## SLTM, SAFB like transcription modulator, Equus caballus

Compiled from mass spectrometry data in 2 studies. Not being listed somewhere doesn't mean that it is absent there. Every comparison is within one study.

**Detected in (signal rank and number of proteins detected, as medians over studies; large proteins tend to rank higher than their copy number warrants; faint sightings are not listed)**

- superficial digital flexor tendon; no. 2100 of 4600 (1 study)
- common digital extensor tendon; no. 2300 of 3800 (1 study)
- articular cartilage; no. 2000 of 3000 (1 study)
- deep digital flexor tendon; no. 2700 of 3900 (1 study)